# GOT2, Aspartate aminotransferase, mitochondrial, Equus caballus

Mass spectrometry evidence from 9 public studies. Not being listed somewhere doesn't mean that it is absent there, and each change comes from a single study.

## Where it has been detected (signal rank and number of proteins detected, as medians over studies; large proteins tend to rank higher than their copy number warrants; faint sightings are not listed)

• left ventricle — #18 of 3600 (2 studies, 17 to 19)
• right atrium — #20 of 3900 (2 studies, 19 to 21)
• right ventricle — #23 of 4600 (1 study)
• left atrium — #30 of 3100 (3 studies, 23 to 33)
• yolk sac fluid — #50 of 660 (1 study)
• common digital extensor tendon — #210 of 3800 (1 study)
• superficial digital flexor tendon — #240 of 4600 (1 study)
• deep digital flexor tendon — #240 of 3900 (1 study)
• myofibroblasts — #320 of 3200 (1 study)
• endometrium — #400 of 2000 (1 study)
• articular cartilage — #560 of 3000 (1 study)
• dental pulp — #330 of 880 (1 study)